**ybjQ – UPF0145 protein YbjQ, Escherichia coli**

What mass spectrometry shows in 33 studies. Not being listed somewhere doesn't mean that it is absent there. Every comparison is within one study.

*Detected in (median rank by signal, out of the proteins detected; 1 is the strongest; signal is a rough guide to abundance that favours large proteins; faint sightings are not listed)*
cultured cells (Escherichia coli with Escherichia phage hildybeyeler) | no. 360 of 2400 (1 study)
cultured cells (Escherichia coli with Eggerthella lenta) | no. 370 of 1300 (1 study)
biofilm | no. 770 of 2400 (1 study)
cultured cells | no. 920 of 1900 (27 studies, middle half 640 to 1200)

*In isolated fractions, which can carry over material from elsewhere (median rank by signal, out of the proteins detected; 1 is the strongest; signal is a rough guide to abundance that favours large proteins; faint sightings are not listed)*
cultured cells, insoluble fraction | no. 210 of 2200 (1 study)

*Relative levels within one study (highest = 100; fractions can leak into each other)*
fractions of cultured cells: Tris/SDS-soluble fraction 100, Tris/Triton X-100-soluble fraction 85

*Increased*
ssrA deletion vs wild type, both with pMW118 vector — Escherichia coli BW25113 cultures carrying the pMW118 vector — 1.5x (n=3)
periplasmic hGH production (DsbA signal peptide) vs empty vector — Escherichia coli W3110 Δrha cells carrying a rhamnose-inducible expression vector, grown in LB — 1.6x (n=3)
early stationary phase vs exponential phase — Escherichia coli K-12 DH5α cells grown in M9LB medium — 1.6x (n=3)
glucose plus casamino acids vs glucose only, strain LY177 — Escherichia coli cells grown in M9 minimal medium — quantified only in LY177 CAA (n=3)

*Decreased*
90 min outgrowth vs stationary phase (0 min) — Escherichia coli K-12 cells growing in LB — 3.1x (n=2)

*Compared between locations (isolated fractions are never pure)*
Tris/Triton X-100-soluble fraction vs Tris-soluble fraction — Escherichia coli K-12 MG1655 cells grown in LB to early stationary phase — quantified only in Triton-soluble (n=3)
Tris/SDS-soluble fraction vs Tris-soluble fraction — Escherichia coli K-12 MG1655 cells grown in LB to early stationary phase — quantified only in SDS-soluble (n=3)